Drosophila melanogaster Dmel\CG9673 (trypsin)

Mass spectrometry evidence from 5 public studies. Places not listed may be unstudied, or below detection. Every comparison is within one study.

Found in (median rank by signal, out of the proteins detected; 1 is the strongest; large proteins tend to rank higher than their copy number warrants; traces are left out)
midgut — #440 of 1900 (2 studies, 190 to 680)
larva — #1200 of 5100 (2 studies)
prepupa — #3400 of 6900 (1 study)

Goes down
P. entomophila infection (6 h) vs uninfected [dissected guts of adult male Drosophila melanogaster]: 3.1-fold (n=5)
P. entomophila infection (16 h) vs uninfected [dissected guts of adult male Drosophila melanogaster]: 5.5-fold (n=5)
P. entomophila infection (16 h) vs uninfected [dissected guts of adult female Drosophila melanogaster]: 6.6-fold (n=5)